Succinate dehydrogenase [ubiquinone] cytochrome b small subunit, mitochondrial (sdh4) in Schizosaccharomyces pombe

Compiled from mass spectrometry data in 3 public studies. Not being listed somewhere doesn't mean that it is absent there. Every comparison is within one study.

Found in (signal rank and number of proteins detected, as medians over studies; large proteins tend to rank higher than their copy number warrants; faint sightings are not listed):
- cultured cells	no. 1400 of 3600 (1 study)

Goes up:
- fission yeast p41-nmt1:slp1 cells grown in EMM | thiamine (5 h, slp1 repression) vs 0 h | 1.5× (n=4)
- fission yeast p41-nmt1:slp1 cells grown in EMM | thiamine (6 h, slp1 repression) vs 0 h | 1.6× (n=4)
- Schizosaccharomyces pombe whole-cell lysates | phosphate-free medium for 8 h vs before starvation | 2×
- Schizosaccharomyces pombe whole-cell lysates | phosphate-free medium for 12 h vs before starvation | 2.2×
- Schizosaccharomyces pombe whole-cell lysates | phosphate-free medium for 24 h vs before starvation | 2.8×